## Pseudomonas putida Non-ribosomal peptide synthetase (PP_4221)

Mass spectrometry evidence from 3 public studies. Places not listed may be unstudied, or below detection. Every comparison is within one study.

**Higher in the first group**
- acetate vs glucose as carbon source — Pseudomonas putida KT2440 wild-type strain cultures — 6.5× (n=3)
- evolved strain LSM1 vs parental strain JE3692, both in glucose minimal medium — cells of engineered Pseudomonas putida KT2440 strains — 12× (n=4)
- gacA E197K and fabB L77P double mutant vs parental strain, both grown in 100 mM acetate — genome-reduced Pseudomonas putida KT2440 SEM1.4 cells grown on acetate minimal medium — quantified only in Double mutant (n=4)